Gallus gallus PRKCA Protein kinase C

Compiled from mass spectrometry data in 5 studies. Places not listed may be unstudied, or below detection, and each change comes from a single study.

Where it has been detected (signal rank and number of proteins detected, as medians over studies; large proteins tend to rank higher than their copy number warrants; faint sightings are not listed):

- brain — no. 1300 of 6300 (1 study)
- bursa of Fabricius (Gallus gallus with Reticuloendotheliosis virus) — no. 1900 of 5600 (1 study)
- DT40 cells — no. 3500 of 6100 (1 study)

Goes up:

- chondrogenic micromass cultures from chicken embryonic limb bud chondroprogenitor cells | day 15 vs day 1 of chondrogenic culture | 4.4-fold (n=3)
- chondrogenic micromass cultures from chicken embryonic limb bud chondroprogenitor cells | day 6 vs day 1 of chondrogenic culture | 3.2-fold (n=3)

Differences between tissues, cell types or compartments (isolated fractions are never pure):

- Gallus gallus embryo cells | migrasomes (collagen) vs cell body | 2.1-fold higher (n=3)